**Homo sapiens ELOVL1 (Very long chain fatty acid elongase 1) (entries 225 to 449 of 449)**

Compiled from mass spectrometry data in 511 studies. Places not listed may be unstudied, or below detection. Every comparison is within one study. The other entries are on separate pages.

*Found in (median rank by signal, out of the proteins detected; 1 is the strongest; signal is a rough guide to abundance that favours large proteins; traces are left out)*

- embryonic stem cells: rank 3600 of 7200 (3 studies, 3300 to 6400)
- liver: rank 3000 of 4900 (3 studies, 1300 to 3200)
- A673 cells: rank 3300 of 5900 (2 studies, 3100 to 3600)
- kidney cortex: rank 3400 of 6200 (1 study)
- HMy2.C1R cells: rank 3800 of 7700 (1 study)
- HEK293T cells: rank 3600 of 6700 (12 studies, middle half 2300 to 4700)
- CD4+ CAR-T cells: rank 3100 of 5100 (1 study)
- BE(2)-C cells: rank 3800 of 7400 (1 study)
- ovarian tumor: rank 3800 of 7300 (3 studies, 3100 to 4700)
- A1847 cells: rank 2900 of 4400 (1 study)
- thoracic aorta: rank 3700 of 6800 (1 study)
- LM2 cells: rank 3800 of 7400 (1 study)
- K562 cells: rank 3800 of 7400 (10 studies, middle half 3100 to 4200)
- sperm: rank 3700 of 6800 (2 studies, 3500 to 4000)
- LM3 cells: rank 3300 of 5300 (1 study)
- lung adenocarcinoma cells: rank 3800 of 7100 (2 studies, 3100 to 4600)
- DKFZ-BT66 cells: rank 3400 of 5700 (1 study)
- SK-OV-3 cells: rank 3200 of 4800 (1 study)
- MCF10A cells: rank 3600 of 6300 (7 studies, 1300 to 5300)
- ME-1 cells: rank 3500 of 5800 (1 study)
- LPS141 cells: rank 3700 of 6600 (1 study)
- LP-1 cells: rank 4200 of 8100 (1 study)
- hepatocytes: rank 3400 of 5200 (1 study)
- colorectal cancer organoids: rank 3700 of 6300 (2 studies, 3600 to 3800)
- neural stem cells: rank 4300 of 8400 (2 studies, 3100 to 5500)
- MelJuSo cells: rank 3300 of 5000 (2 studies, 2100 to 4600)
- astrocytes (Homo sapiens with Human immunodeficiency virus 1 with Severe acute respiratory syndrome coronavirus 2): rank 3500 of 5600 (1 study)
- T-REx-293 cells: rank 4500 of 8900 (1 study)
- N/TERT-1 keratinocytes: rank 3900 of 6900 (1 study)
- lymphoma cell lines: rank 4500 of 9100 (1 study)
- kidney tubular epithelial cells: rank 4600 of 9200 (1 study)
- SK-MEL-2 cells: rank 3900 of 6600 (1 study)
- low-grade serous ovarian carcinoma cell lines: rank 3500 of 5500 (1 study)
- A549-ACE2 cells (Homo sapiens with Severe acute respiratory syndrome-related coronavirus): rank 3600 of 5700 (1 study)
- NALM-6 cells: rank 4400 of 8100 (1 study)
- OECM-1 cells: rank 4000 of 6700 (1 study)
- KM12 cells: rank 4000 of 6700 (1 study)
- astrocytes (Homo sapiens with Severe acute respiratory syndrome coronavirus 2): rank 3600 of 5600 (1 study)
- SH-SY5Y cells: rank 4200 of 7500 (3 studies, 4100 to 4300)
- MCF-7 cells: rank 4200 of 7200 (9 studies, middle half 2600 to 4500)
- MD55A3 cells: rank 4300 of 7700 (1 study)
- iPSC-derived astrocytes: rank 4100 of 6900 (2 studies, 3900 to 4300)
- HEK293 Flp-In cells: rank 4500 of 8400 (1 study)
- NCI-H660 cells: rank 4800 of 9500 (1 study)
- EA.hy926 cells: rank 4500 of 7900 (2 studies, 3800 to 5100)
- Jurkat cells: rank 4500 of 8000 (4 studies, 4300 to 5800)
- U1 cells (Homo sapiens with Human immunodeficiency virus 1): rank 4100 of 6400 (1 study)
- KG-1 cells: rank 3900 of 6000 (1 study)
- U937 cells: rank 4100 of 6400 (3 studies, 2700 to 4400)
- Hep3B2.1-7 cells: rank 4200 of 6600 (1 study)
- Ramos cells: rank 4200 of 6600 (1 study)
- OPM-2 cells: rank 4600 of 8100 (1 study)
- KYSE-270 cells: rank 4700 of 8300 (1 study)
- SW480 cells: rank 4600 of 7900 (3 studies, 3400 to 5200)
- HFFF-TERT fibroblasts: rank 4400 of 7000 (1 study)
- CD8+ CAR-T cells: rank 4200 of 6400 (1 study)
- pancreatic cancer cells: rank 4400 of 7000 (2 studies, 4000 to 4800)
- UT-7 cells: rank 4000 of 5900 (1 study)
- skin tumor: rank 4300 of 6500 (1 study)
- EGI-1 cells: rank 4000 of 5800 (1 study)
- endothelial colony forming cells: rank 4900 of 8300 (1 study)
- MEL202 R625G-DEG cells: rank 4700 of 7900 (1 study)
- HAP1 cells: rank 4500 of 7100 (7 studies, 1800 to 6000)
- pericytes: rank 4400 of 6500 (1 study)
- GP2d cells: rank 4300 of 6200 (1 study)
- SW620 cells: rank 4900 of 7900 (1 study)
- HFFF-TERT fibroblasts (Homo sapiens with Vaccinia virus): rank 4700 of 7200 (1 study)
- leukemic stem/progenitor cells: rank 5000 of 7800 (1 study)
- synovial membrane: rank 4700 of 7000 (1 study)
- embryoid bodies: rank 5500 of 9500 (1 study)
- A549 cells (Homo sapiens with Influenza A virus): rank 5400 of 8600 (3 studies, 3400 to 6200)
- LS180 cells: rank 6100 of 11000 (1 study)
- colorectal tumor: rank 6000 of 10000 (1 study)
- mobilized peripheral blood CD34+ cells: rank 5700 of 8300 (1 study)
- Merkel cell carcinoma xenograft tumor (Homo sapiens with Mus musculus): rank 6600 of 11000 (1 study)

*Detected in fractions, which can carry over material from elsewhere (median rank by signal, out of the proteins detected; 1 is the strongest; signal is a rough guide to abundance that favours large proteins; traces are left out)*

- K562 cells, mitochondria insoluble fraction: rank 200 of 2700 (1 study)
- THP-1 macrophages, lipid droplets: rank 240 of 1600 (1 study)
- NB-EBC1 cells, plasma membrane: rank 450 of 5000 (1 study)
- SK-N-AS cells, plasma membrane: rank 430 of 4400 (1 study)
- IMR-90 cells, soluble fraction: rank 590 of 7100 (1 study)
- adipocytes, mitochondria: rank 320 of 2000 (1 study)
- Huh7 cells, polysomes: rank 260 of 1100 (1 study)
- myoblasts, membranes: rank 430 of 3000 (1 study)
- IMR-5 cells, plasma membrane: rank 580 of 4500 (1 study)
- HEK293F cells, microsomes: rank 520 of 3500 (1 study)
- SK-N-BE(2)-C cells, plasma membrane: rank 640 of 4900 (1 study)
- SK-BR-3 cells, membranes: rank 450 of 2500 (1 study)
- glioblastoma cells, mitochondria-associated membranes: rank 810 of 7500 (1 study)
- MDA-MB-231 cells, membranes: rank 620 of 4300 (1 study)
- ARPE-19 cells, late endosomes: rank 490 of 2400 (1 study)
- MIA PaCa-2 cells, cell surface: rank 370 of 1300 (1 study)
- NLF cells, plasma membrane: rank 730 of 4300 (1 study)
- SH-SY5Y cells, plasma membrane: rank 770 of 4600 (1 study)
- PNT2 cells, membranes: rank 630 of 3000 (1 study)
- IMR-90 cells, insoluble fraction: rank 1000 of 7300 (1 study)
- neuroblastoma xenograft, plasma membrane: rank 900 of 4400 (1 study)
- pancreatic cancer cell lines, cell surface: rank 820 of 3600 (1 study)
- K562 cells, mitochondria soluble fraction: rank 650 of 2200 (1 study)
- foreskin fibroblasts, cytoplasm: rank 1100 of 5900 (1 study)
- MRC-5 cells, membranes: rank 760 of 2800 (1 study)
- NBL-S cells, plasma membrane: rank 1000 of 4800 (1 study)
- fibroblasts, mitochondria-enriched membranes: rank 820 of 3100 (1 study)
- U2OS cells, mitochondria-enriched membranes: rank 970 of 3900 (1 study)
- 16HBE14o- cells, microvesicles: rank 1100 of 3800 (1 study)
- iPSC-derived cardiac fibroblast matrix, decellularized extracellular matrix: rank 1600 of 5700 (1 study)

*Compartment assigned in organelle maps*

- endoplasmic reticulum: Flp-In 293 cells, U2OS cells, HEK293 cells, A549 cells
- endoplasmic reticulum, including peroxisome: NCI-H322 cells, U251 cells

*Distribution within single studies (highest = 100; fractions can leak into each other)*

- pleura cancer cell lines 100, upper aerodigestive tract cancer cell lines 95, stomach cancer cell lines 83, urinary tract cancer cells 81, down to haematopoietic and lymphoid cancer cell lines 29
- HCC70 cells 100, BT-549 cells 83, HCC1187 cells 72, SK-BR-3 cells 71, down to LCC2 cells 46
- Kupffer cells 100, liver sinusoidal endothelial cells 59, hepatic stellate cells 57, hepatocytes 8
- SET-2 cells 100, ME-1 cells 69, KG-1 cells 47, THP-1 cells 44, down to EOL-1 cells 18
- SEM cells 100, CCRF-HSB-2 cells 83, ALL-PO cells 83, COG-LL-394h cells 76, down to MOLT-4 cells 33
- SU.86.86 cells 100, KYSE-270 cells 34, COR-L24 cells 15, TT cells 14
- foreskin fibroblasts 100
- iPSC-derived endothelial cells 100, HUVEC 91, induced pluripotent stem cells 13
- CAL-33 cells 100, SK-N-AS cells 59, Jurkat cells 22, HEK293T cells 16
- SK-MEL-147 cells 100, BLM cells 95, NCI-H1975 cells 81, NCI-H2030 cells 80, down to Jurkat cells 13
- GIN31 cells membranes 100, GIN8 cells membranes 57, GIN28 cells membranes 47, astrocytes membranes 34
- MOLM-16 cells 100, K562 cells 49, NOMO-1 cells 41
- fractions of MDA-MB-231 cells: motile vesicles 100, large extracellular vesicles 45, blebbisomes 37, small extracellular vesicles 1

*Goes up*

- 3D culture vs 2D adherent culture, control shGFP cells — human A673 Ewing sarcoma cells — 1.4x (n=3)
- osteogenic induction for 14 days vs growth medium (day 0), mock control cells — human ASC/TERT1 adipose-derived mesenchymal stem cells carrying an empty vector — 4.3x (n=3)
- EBV infection (2 days) vs uninfected — primary B cells isolated from human peripheral blood and cultured — 1.4x (n=3)
- EBV infection (4 days) vs uninfected — primary B cells isolated from human peripheral blood and cultured — 2x (n=3)
- EBV infection (7 days) vs uninfected — primary B cells isolated from human peripheral blood and cultured — 1.9x (n=3)
- EBV infection (14 days) vs uninfected — primary B cells isolated from human peripheral blood and cultured — 1.8x (n=3)
- EBV infection (28 days) vs uninfected — primary B cells isolated from human peripheral blood and cultured — 1.8x (n=3)
- 20 µM E2 vs untreated — human BT474 breast cancer cells — 1.5x (n=4)
- BT-549 triple-negative breast cancer cells vs non-tumorigenic MCF-10A cells — human BT-549 breast cancer cells vs human MCF-10A breast epithelial cells — 1.7x (n=9)
- rosiglitazone vs solvent control — adipocytes differentiated in culture from stromal vascular fraction cells of human subcutaneous adipose tissue — 3.6x (n=7)
- doxycycline-induced EWSR1-ERG knockdown vs untreated — human EW-3 Ewing sarcoma cells with doxycycline-inducible EWSR1-ERG shRNA — 1.6x (n=3)
- invasive carcinoma vs FOXJ1-negative epithelium — laser-microdissected epithelial cells from human fallopian tube lesions and high-grade serous carcinoma — 1.7x (n=6)
- TM9SF2 knockdown vs non-targeting shRNA control — human H460 lung cancer cells — 1.6x (n=3)
- NDUFB10 knockout vs wild type — human HEK293T cells — 1.8x (n=3)
- HCMV infection (48 h) vs mock, in wild-type cells — human HFF-1 foreskin fibroblasts — 1.7x (n=4)
- HCMV infection (72 h) vs mock, in wild-type cells — human HFF-1 foreskin fibroblasts — 2.1x (n=4)
- HCMV infection (48 h) vs mock, in ZAP knockout cells — human HFF-1 foreskin fibroblasts — 1.5x (n=4)
- HCMV infection (72 h) vs mock, in ZAP knockout cells — human HFF-1 foreskin fibroblasts — 1.6x (n=4)
- NCGC-6782 (1 µM, 24 h) vs DMSO — human HT-1080 cells — 1.5x (n=4)
- 50 µM mitragynine (24 h) vs DMSO vehicle — human HT-29 colorectal adenocarcinoma cells — 2.2x (n=5)
- poliovirus (3 h) vs mock — polysomes isolated from human Huh7 cells — 3.3x (n=3)
- lesional psoriasis skin vs healthy control skin — laser-microdissected inner epidermis (excluding stratum corneum) of human skin biopsies — 2x (n=8)
- iPSC-derived endothelial cells (day 21) vs undifferentiated iPSCs — human iPSC-derived endothelial cells vs human induced pluripotent stem cells — 7.8x (n=3)
- day 17 of differentiation vs day 0 — human induced pluripotent stem cells differentiated into keratinocytes in culture — 5.9x (n=5)
- day 4 of differentiation vs day 0 iPSCs — human Ff-I01 iPSCs differentiated into hepatocyte-like cells in 2D culture — 4.8x (n=2)
- day 7 of differentiation vs day 0 iPSCs — human Ff-I01 iPSCs differentiated into hepatocyte-like cells in 2D culture — 5x (n=3)
- day 9 of differentiation vs day 0 iPSCs — human Ff-I01 iPSCs differentiated into hepatocyte-like cells in 2D culture — 5.1x (n=3)
- day 11 of differentiation vs day 0 iPSCs — human Ff-I01 iPSCs differentiated into hepatocyte-like cells in 2D culture — 13x (n=3); this study has 3 more such comparisons
- basal-out suspension culture vs Matrigel culture, both in differentiation medium for 6 days — human jejunal enteroids derived from adult stem cells — 1.6x (n=4)
- 10 nM R1881 vs ethanol vehicle — human LNCaP cells grown in charcoal-stripped serum medium — 2.3x (n=3)
- CL1-5 cell line vs CL1-0 cell line — membrane proteins from human lung adenocarcinoma cell lines — 13x (n=3)
- MDA-MB-231 triple-negative breast cancer cells vs non-tumorigenic MCF-10A cells — human MDA-MB-231 breast cancer cells vs human MCF-10A breast epithelial cells — 2.1x (n=9)
- CDS2 knockout vs control sgRNA — human NCI-H2030 lung cancer cells — 1.8x (n=4)
- day 59 duct-like organoids vs day 13 pancreatic progenitors — pancreatic cells differentiated in vitro from human embryonic stem cell line HUES8 — 2.2x (n=3)
- doxycycline-induced EWSR1-FLI1 knockdown vs untreated — human RD-ES Ewing sarcoma cells with doxycycline-inducible EWSR1-FLI1 shRNA — 1.7x (n=3)
- 12 h after enzymatic dissociation vs undissociated monolayer — human induced pluripotent stem cell-derived retinal pigment epithelium monolayers — 1.4x (n=3)
- 48 h after enzymatic dissociation vs undissociated monolayer — human induced pluripotent stem cell-derived retinal pigment epithelium monolayers — 1.7x (n=3)
- rosiglitazone vs DMSO (8 days) — in vitro differentiated human SGBS adipocytes — 1.8x (n=3)
- hypoxia vs normoxia, both at pH 6.4 — human SW1222 colorectal cancer cells — 1.6x (n=3)
- acidic pH 6.4 vs pH 7.4, both in hypoxia — human SW1222 colorectal cancer cells — 1.8x (n=3)
- PMA-differentiated M0 macrophages vs undifferentiated THP-1 monocytes — PMA-differentiated human THP-1 macrophages vs human THP-1 cells — 2.9x (n=3)
- 2% DMSO vs N2B27 medium without DMSO — human naive pluripotent stem cells differentiated in 2D culture toward trophectoderm — 1.6x
- TBXT-inhibiting DARPin D4 vs control DARPin E3_5, both with non-targeting sgRNA — human UM-Chor1 chordoma cells expressing Cas9 — 1.5x (n=3)
- 1 nM R1881 for 28 h vs DMSO — human VCaP prostate cancer cells after 2 days in hormone-deprived medium — 1.6x (n=3)

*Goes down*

- vemurafenib (24 h) vs untreated — human A375 melanoma cells — 1.6x (n=3)
- Torin vs DMSO — cultured human cells (FamC set) — 1.4x (n=4)
- FBL knockdown vs scrambled control, 96 h — cultured human cells — 1.5x (n=3)
- doxycycline-induced anti-PRSS35 shRNA vs anti-PRSS35 shRNA without doxycycline (DMSO) — extracellular matrix purified from cultured human dermal fibroblasts with inducible shRNA, treated with sorbitol — 1.9x (n=3)
- 14 days of differentiation (PBS) vs undifferentiated — human neural stem cells differentiated in culture for 14 days vs human neural stem cells in culture — 2.5x (n=3)
- 30 days of differentiation vs undifferentiated stem cells — human neocortex-derived neuroepithelial stem cell cultures — 2.7x (n=3)
- 60 days of differentiation vs undifferentiated stem cells — human neocortex-derived neuroepithelial stem cell cultures — 2.3x (n=3)
- 90 days of differentiation vs undifferentiated stem cells — human neocortex-derived neuroepithelial stem cell cultures — 3.7x (n=3)
- 120 days of differentiation vs undifferentiated stem cells — human neocortex-derived neuroepithelial stem cell cultures — 3.3x (n=2)
- CB039 (24 h) vs DMSO — human HCT-116 colon cancer cells — 2.1x (n=4)
- HNF4A SUMO consensus motif mutant (K365R, D367A) vs wild type, at day 9 — hepatic progenitor cells (day 9 of differentiation) derived from human embryonic stem cells — 1.8x (n=4)
- HNF4A DNA-binding domain deletion vs wild type, at day 16 — immature hepatocytes (day 16 of differentiation) derived from human embryonic stem cells — 1.8x (n=4)
- MVA infection with cytosine arabinoside (18 h) vs mock-infected — human HFFF-TERT telomerase-immortalised foreskin fibroblasts — 1.3x (n=2)
- sodium butyrate (0.5 mM, 5 days) vs undifferentiated — human HL-60 clone 15 cells — 1.9x (n=4)
- day 7 of neuronal induction vs undifferentiated iPSCs — human iPSC-derived cells carrying doxycycline-inducible NGN2, cultured feeder-free — quantified only in iPSC (n=3)
- day 14 of neuronal induction vs undifferentiated iPSCs — human iPSC-derived cells carrying doxycycline-inducible NGN2, cultured feeder-free — quantified only in iPSC (n=3)
- iPSC 201B7 vs parental dermal fibroblasts — human induced pluripotent stem cells 201B7 vs human dermal fibroblasts HDF1388 in culture — 11x (n=3)
- differentiation day 1 (24 h) vs proliferating myoblasts (day -1) — immortalized human KM155C25 skeletal muscle satellite cells — 1.5x (n=3)
- differentiation day 2 (48 h) vs proliferating myoblasts (day -1) — immortalized human KM155C25 skeletal muscle satellite cells — 1.9x (n=3)
- differentiation day 3 (72 h) vs proliferating myoblasts (day -1) — immortalized human KM155C25 skeletal muscle satellite cells — 2.1x (n=3)
- differentiation day 4 (96 h) vs proliferating myoblasts (day -1) — immortalized human KM155C25 skeletal muscle satellite cells — 2.5x (n=3)
- LNCaP prostate cancer cells vs benign RWPE-1 cells, both in MEM — human LNCaP prostate cancer cells vs human RWPE-1 benign prostate epithelial cells — 2x (n=3)
- day 10 vs day 1 of differentiation, without IGF1 — primary human myotubes differentiated in culture from skeletal muscle myoblasts in serum-free medium — 1.7x (n=4)
- day 10 vs day 1 of differentiation, with IGF1 — primary human myotubes differentiated in culture from skeletal muscle myoblasts in serum-free medium — 1.9x (n=4)
- 5 uM brequinar (7 days) vs DMSO — human PaTu-8902 pancreatic cancer cells — 1.4x (n=3)
- temozolomide for 3 days vs untreated — human U251 glioblastoma cells under continuous temozolomide treatment — 1.9x (n=5)
- temozolomide for 6 days vs untreated — human U251 glioblastoma cells under continuous temozolomide treatment — 1.8x (n=5)
- temozolomide for 10 days vs untreated — human U251 glioblastoma cells under continuous temozolomide treatment — 1.6x (n=5)

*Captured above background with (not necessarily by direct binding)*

- calnexin-HA pull-down vs untagged-cell pull-down, mock-infected — anti-HA pull-downs of ER-enriched post-mitochondrial fractions from human A549 cells — quantified only in CNX-HA mock (n=6)
- V5-FFAR2 pull-down vs V5-EGFP pull-down, both after IFNα — anti-V5 pull-downs from human A549 cells expressing doxycycline-induced V5-tagged proteins — quantified only in FFAR2 IFN (n=3)
- V5-MSR1 pull-down vs V5-EGFP pull-down, both after IFNα — anti-V5 pull-downs from human A549 cells expressing doxycycline-induced V5-tagged proteins — quantified only in MSR1 IFN (n=3)
- FLAG-PLIN5 pull-down vs FLAG-β-Gal pull-down — anti-FLAG pull-downs from human AC16 cardiomyocytes — 5.9x (n=3)
- FLAG-PLIN5(Δ461-463) pull-down vs FLAG-β-Gal pull-down — anti-FLAG pull-downs from human AC16 cardiomyocytes — 3.1x (n=3)
- StcE E447D pull-down vs unenriched lysate — StcE E447D mucin pull-downs from human Capan-2 pancreatic cancer cell lysate vs human Capan-2 pancreatic cancer cell lysate — 43x (n=3)
- NDUFA9 pull-down vs mitochondrial-targeted control, empty vector, DMSO — streptavidin pull-downs of mitochondrial fractions from human cultured cells expressing TurboID (BF) fusions — 2.7x (n=3)
- mEGFP-STXBP5 VAMP-like domain pull-down vs mEGFP alone — GFP-nanobody pull-downs from human endothelial cells expressing mEGFP-tagged proteins — quantified only in VLD pull-down (n=3)
- RPAP3 BioID vs EGFP BioID, with FBS — streptavidin pull-downs of BioID-labelled proteins from human Flp-In T-REx 293 cells — quantified only in RPAP3 FBS (n=3)
- UXT BioID vs EGFP BioID, starvation — streptavidin pull-downs of BioID-labelled proteins from human Flp-In T-REx 293 cells — quantified only in UXT starved (n=3)
- N-terminally FLAG-HA-tagged FAM98B pull-down vs parental cells without construct — anti-FLAG pull-downs from human HEK Flp-In T-REx 293 cells — 2x (n=3)
- V5-MOSPD2 pull-down vs untagged control pull-down — anti-V5 nanobody pull-downs from Toxoplasma gondii ME49-infected human foreskin fibroblasts — quantified only in V5-MOSPD2 bait (n=2)
- wild-type envelope pull-down vs control pull-down — anti-FLAG pull-downs from human HaCaT keratinocytes expressing FLAG-tagged dengue virus envelope protein — 3.4x (n=3)
- GFP-METTL9 pull-down vs GFP alone — GFP-Trap pull-downs from human HEK-293 T-REx Flp-In cells — 5.9x (n=3)
- alk-16 labelling vs DMSO, both hydroxylamine eluted — click chemistry streptavidin pull-downs (hydroxylamine eluted) from human HEK293T cells — quantified only in alk-16 (n=3)
- GPER1-APEX2 proximity labelling vs APEX2-NES control — streptavidin pull-downs of biotinylated proteins from human HEK293T cells transiently expressing APEX2 fusion proteins — 2.8x (n=3)
- GPER1-APEX2 with estradiol vs APEX2-NES control — streptavidin pull-downs of biotinylated proteins from human HEK293T cells transiently expressing APEX2 fusion proteins — 2.7x (n=3)
- PRICKLE2 miniTurboID vs miniTurboID alone — streptavidin pull-downs of biotinylated proteins from human HEK293 T-REx cells expressing miniTurboID-V5 — 2.9x (n=5)
- ZDHHC20(Y181G) vs wild-type ZDHHC20, both labelled with 18-Bz probe — probe-labelled, click-enriched proteins from human PANC-1 cells overexpressing ZDHHC20 — 2.8x (n=4)
- PP-2 probe (5 µM) vs null probe (20 µM) — biotin-azide Neutravidin pull-downs of photo-crosslinked probe-labelled proteins from human SJSA-1 cells — 2.1x (n=4)

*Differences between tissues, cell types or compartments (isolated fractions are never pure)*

- embryonal carcinoma cells vs foreskin fibroblasts — Homo sapiens — quantified only in Fibroblasts (n=3)
- blood outgrowth endothelial cells vs umbilical vein endothelial cells, both untreated — Homo sapiens — 2x higher (n=3)
- membrane/organelle fraction vs cytosol, resting cells — Homo sapiens CD4+ T cells — 13x higher (n=3)
- embryonic stem cells vs foreskin fibroblasts — Homo sapiens — quantified only in Fibroblasts (n=3)
- fibroblasts vs embryonic stem cells — Homo sapiens — 5.8x higher (n=3)
- fibroblasts vs iPSCs — Homo sapiens — 5.3x higher (n=3)
- nuclear vs cytoplasmic fraction, mock-infected — Homo sapiens foreskin fibroblasts — 4.8x lower (n=3)
- hepatic stellate cells vs hepatocytes — Homo sapiens — 7.6x higher (n=3)
- Huh-7 Lunet hepatoma cells vs HEK293 cells — Homo sapiens — 2.9x higher (n=4)
- HUVECs vs iPSCs — Homo sapiens — 6.8x higher (n=3)
- liver sinusoidal endothelial cells vs hepatocytes — Homo sapiens — 7.3x higher (n=3)
- MoVes vs small EVs — extracellular vesicles from human MDA-MB-231 breast cancer cells — 97x higher (n=3)
- nucleus vs cytosol — human neural stem cells — 1.9x higher (n=4)